# DNCL1 – Dynein light chain in Homo sapiens

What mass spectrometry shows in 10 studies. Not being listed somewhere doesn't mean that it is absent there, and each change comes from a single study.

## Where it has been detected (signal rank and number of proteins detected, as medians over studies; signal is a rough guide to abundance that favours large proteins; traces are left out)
- coronary artery smooth muscle cells  no. 480 of 3600 (2 studies, 410 to 550)
- blood platelets  no. 1600 of 4100 (1 study)
- craniopharyngioma  no. 1900 of 5300 (1 study)
- T2 cells  no. 1900 of 4700 (1 study)
- hTERT-BJ-5ta fibroblasts  no. 1300 of 2300 (1 study)
- T24 cells  no. 2400 of 5700 (1 study)
- AML cells  no. 2800 of 5700 (1 study)

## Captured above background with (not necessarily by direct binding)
- anti-GFP pull-downs from human hTERT-RPE1 WDR34-knockout cells stably expressing GFP-tagged proteins | GFP-WDR34 full-length pull-down vs GFP alone | 6.6× (n=2)
- anti-GFP pull-downs from human hTERT-RPE1 WDR34-knockout cells stably expressing GFP-tagged proteins | GFP-WDR34-Q158* pull-down vs GFP alone | 2.4× (n=2)
- GFP-trap pull-downs from human RPE1 WDR34-knockout cells stably expressing GFP-tagged proteins, after DSP cross-linking | GFP-WDR34 wild type pull-down vs GFP alone | 9.2× (n=3)
- GFP-Trap pull-downs from human RPE1 WDR34 knockout cells stably expressing GFP-tagged proteins | GFP-WDR34 wild type pull-down vs GFP alone | 3.3× (n=2)